**Sialidase-1 (Neu1), Rattus norvegicus [Q99PW3]**

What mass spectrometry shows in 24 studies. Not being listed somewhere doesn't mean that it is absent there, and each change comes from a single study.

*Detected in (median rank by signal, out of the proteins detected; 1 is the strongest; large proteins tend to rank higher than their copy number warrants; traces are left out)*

atrial cardiomyocytes: rank 610 of 4400 (1 study)
bone marrow mesenchymal stromal cells: rank 820 of 7300 (1 study)
Sertoli cells: rank 850 of 4400 (1 study)
INS-1E cells: rank 1400 of 10000 (1 study)
urine: rank 820 of 1900 (1 study)
NR8383 cells: rank 1600 of 6000 (1 study)
kidney: rank 1600 of 4000 (6 studies, 1000 to 2000)
kidney tubules: rank 2100 of 5900 (1 study)
cardiomyocytes: rank 2100 of 4700 (2 studies, 1900 to 2300)
R28 cells: rank 2000 of 4200 (1 study)
oligodendrocyte precursor cells: rank 2100 of 3400 (1 study)
INS-1 832/13 cells: rank 2200 of 3200 (1 study)
PC12 cells: rank 2600 of 3900 (1 study)
glomerulus: rank 3600 of 6200 (1 study)
brain: rank 3700 of 5500 (2 studies, 1900 to 5500)
heart: rank 4100 of 6700 (1 study)
primitive heart tube: rank 4300 of 7100 (1 study)
heart primordium: rank 4800 of 7200 (1 study)

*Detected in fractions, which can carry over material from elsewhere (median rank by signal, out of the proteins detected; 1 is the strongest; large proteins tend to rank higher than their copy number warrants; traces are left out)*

INS-1E cells, nucleus: rank 680 of 9300 (1 study)
INS-1E cells, membranes: rank 920 of 9300 (1 study)

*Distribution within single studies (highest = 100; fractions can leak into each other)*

kidney 100, brain 31, heart 28, spleen 13, down to testis 9
kidney 100, lung 21, skeletal muscle 13, testis 7
fractions of INS-1E cells: nucleus 100, membranes 45, whole 26, cytoplasm 1

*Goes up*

1 day of differentiation vs undifferentiated myoblasts, in membrane-enriched fraction of rat L6 myoblast cell line differentiated into myotubes: 1.3x (n=3)
3 days of differentiation vs undifferentiated myoblasts, in membrane-enriched fraction of rat L6 myoblast cell line differentiated into myotubes: 1.7x (n=3)
7-day myotubes vs undifferentiated myoblasts, in membrane-enriched fraction of rat L6 myoblast cell line differentiated into myotubes: 1.6x (n=3)
3D spheroid culture vs 2D monolayer culture, in primary cells from DMBA-induced mammary tumours of female Wistar rats, expanded in culture: 3.3x (n=5)

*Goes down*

angiotumoroid (tumor cells plus microvascular fragments) vs microvascular fragment spheroid, in angiotumoroids of primary rat breast tumor cells co-cultured with adipose-derived microvascular fragments in low-attachment culture vs spheroids of rat adipose-derived microvascular fragments grown in low-attachment culture: 1.8x (n=4)
thapsigargin 200 nM (16 h) vs untreated, in rat INS-1E insulinoma cells: 1.6x (n=2)
thapsigargin 200 nM (24 h) vs untreated, in rat INS-1E insulinoma cells: 1.8x (n=2)

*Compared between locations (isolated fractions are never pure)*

cytoplasm vs total lysate, in Rattus norvegicus INS-1E cells: 50x lower (n=3)
nucleus vs total lysate, in Rattus norvegicus INS-1E cells: 3.6x higher (n=3)
kidney vs lung, in Rattus norvegicus: 9.6x higher (n=8, technical repeats)
kidney vs liver, in Rattus norvegicus: quantified only in kidney (n=3)
lung vs kidney, in Rattus norvegicus: 5.2x lower (n=4)
leg muscle vs kidney, in Rattus norvegicus: 7x lower (n=4)
testis vs kidney, in Rattus norvegicus: 14x lower (n=4)